rbm25b RNA-binding motif protein 25b in Danio rerio [A8DZA0]

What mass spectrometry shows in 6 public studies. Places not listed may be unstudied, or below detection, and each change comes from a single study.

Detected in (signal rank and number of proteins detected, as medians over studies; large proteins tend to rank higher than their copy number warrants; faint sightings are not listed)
• embryo | rank 860 of 3800 (1 study)
• liver | rank 1800 of 5200 (1 study)
• PAC2 cells | rank 3100 of 6400 (1 study)
• sperm | rank 3200 of 4700 (1 study)
• larval trunk | rank 3600 of 5700 (1 study)
• atrium | rank 3600 of 5300 (1 study)